== Uracil phosphoribosyltransferase (upp), Escherichia coli ==

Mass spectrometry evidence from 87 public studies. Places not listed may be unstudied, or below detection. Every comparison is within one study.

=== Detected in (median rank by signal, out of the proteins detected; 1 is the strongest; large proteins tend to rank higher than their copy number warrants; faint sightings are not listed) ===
biofilm; no. 140 of 2100 (2 studies, 29 to 240)
cultured cells (Escherichia coli with Escherichia virus T7); no. 230 of 2700 (1 study)
cultured cells; no. 210 of 1600 (71 studies, middle half 150 to 290)
cultured cells (Escherichia coli with Eggerthella lenta); no. 200 of 1300 (1 study)
cultured cells (Escherichia coli with Escherichia phage hildybeyeler); no. 300 of 2400 (1 study)
adhered cells; no. 200 of 1000 (1 study)
cultured cells (Escherichia coli with Piromyces finnis); no. 330 of 1600 (1 study)
SNU-C5 cells (Homo sapiens with Escherichia coli); no. 4100 of 9100 (1 study)

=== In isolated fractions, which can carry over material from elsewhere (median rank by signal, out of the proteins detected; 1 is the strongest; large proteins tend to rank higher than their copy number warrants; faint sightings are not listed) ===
cultured cells, soluble fraction; no. 80 of 2100 (1 study)
cultured cells, extracellular vesicles; no. 82 of 750 (1 study)
culture medium (Escherichia phage lambda with Escherichia coli); no. 150 of 1500 (1 study)
cultured cells, insoluble fraction; no. 190 of 1900 (3 studies, 150 to 240)
cultured cells, soluble high molecular weight fraction; no. 190 of 1800 (1 study)
cultured cells, 20S particles; no. 150 of 1100 (1 study)
cultured cells, 30S ribosomal particles; no. 170 of 1000 (1 study)
cultured cells, ribosomes; no. 150 of 660 (1 study)
cultured cells, Tris-soluble fraction; no. 220 of 830 (1 study)
cultured cells, membrane vesicles; no. 310 of 1500 (1 study)
cultured cells, membrane vesicles, gradient fraction 10; no. 270 of 1100 (1 study)
cultured cells, protein aggregates; no. 400 of 2400 (1 study)
cultured cells, membrane vesicles, gradient fraction 8; no. 370 of 2000 (1 study)
cultured cells, inclusion bodies; no. 280 of 1100 (1 study)
cultured cells, membrane vesicles, gradient fraction 11; no. 500 of 1900 (1 study)
cultured cells, membrane vesicles, gradient fraction 7; no. 520 of 2000 (1 study)
cultured cells, membranes; no. 580 of 2000 (1 study)

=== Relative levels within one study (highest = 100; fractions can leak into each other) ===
fractions of cultured cells: membrane vesicles, gradient fraction 8 100, membrane vesicles 89, membrane vesicles, gradient fraction 10 74, membrane vesicles, gradient fraction 7 68, down to membrane vesicles, gradient fraction 3 35
fractions of cultured cells: Tris-soluble fraction 100, Tris/Triton X-100-soluble fraction 21

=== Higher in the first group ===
periplasmic hGH production (DsbA signal peptide) vs empty vector — Escherichia coli W3110 Δrha cells carrying a rhamnose-inducible expression vector, grown in LB — 1.7-fold (n=3)
90 min outgrowth vs stationary phase (0 min) — Escherichia coli K-12 cells growing in LB — 2-fold (n=2)
lon E240K suppressor vs rnpA49 parent, both at 30 C — Escherichia coli K-12 MG1655 cultures — 1.4-fold (n=2)
lon E240K suppressor vs rnpA49 parent, both at 40 C — Escherichia coli K-12 MG1655 cultures — 1.5-fold (n=2)
5x rnpA49 amplification vs rnpA49 parent, both at 40 C — Escherichia coli K-12 MG1655 cultures — 1.5-fold (n=2)
tolC ybjP double deletion vs wild type, exponential phase — Escherichia coli BW25113 cells grown in Mueller Hinton broth, exponential phase — 3.8-fold (n=3)
tolC ybjP double deletion vs wild type, stationary phase — Escherichia coli BW25113 cells grown in Mueller Hinton broth, stationary phase — 1.7-fold (n=3)
EPEC-0 infection (2 h) vs uninfected — human SNU-C5 colorectal cancer cells — 14-fold (n=2)
EPEC-1 infection (2 h) vs uninfected — human SNU-C5 colorectal cancer cells — 75-fold (n=2)
EPEC-2 infection (2 h) vs uninfected — human SNU-C5 colorectal cancer cells — 57-fold (n=2)
EPEC-1 TirAA infection (2 h) vs uninfected — human SNU-C5 colorectal cancer cells — 88-fold (n=2)

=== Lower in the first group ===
norvaline added vs no addition, editing-deficient IleRS with clpB deletion — Escherichia coli K-12 cells — 1.8-fold (n=4)
aerobic vs anaerobic growth, wild type — Escherichia coli K-12 MG1655 cells grown in MOPS glucose minimal medium — 1.7-fold (n=3)
early stationary phase vs exponential phase — OOPS interphase (protein-RNA adducts) from UV-cross-linked Escherichia coli K-12 DH5α cells grown in M9LB medium — 1.4-fold (n=3)
sdsR deletion vs wild type — Escherichia coli K-12 MG1655 cells grown in Gutnick minimal medium and nitrogen-starved for 24 h — 1.8-fold (n=3)
argR deletion vs wild type, both in glucose plus L-arginine — Escherichia coli BW25113 cells grown in M9 minimal medium — 1.6-fold (n=3)
argR deletion vs wild type, both in glucose plus casamino acids — Escherichia coli BW25113 cells grown in M9 minimal medium — 1.7-fold (n=3)
Resc4 expression vs natural metC expression — soluble fraction of E. coli delta metC cells grown in minimal medium to stationary phase — 1.8-fold (n=3)

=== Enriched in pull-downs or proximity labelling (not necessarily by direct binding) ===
PL5 probe enrichment vs DMSO — probe-labelled proteins enriched from live Escherichia coli K12 ΔpdxJ cells — 2.2-fold (n=3)
PL8 probe enrichment vs DMSO — probe-labelled proteins enriched from live Escherichia coli K12 ΔpdxJ cells — 2.3-fold (n=3)
phosphohistidine analog probe pull-down vs methyl control probe pull-down — photoaffinity probe streptavidin pull-downs from Escherichia coli K-12 lysate — 41-fold (n=3)

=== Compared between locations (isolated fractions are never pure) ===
Tris/Triton X-100-soluble fraction vs Tris-soluble fraction — Escherichia coli K-12 MG1655 cells grown in LB to early stationary phase — 2.9-fold lower (n=3)
outer membrane vesicles vs parent whole bacteria — Escherichia coli cultured cells — 17-fold higher (n=3)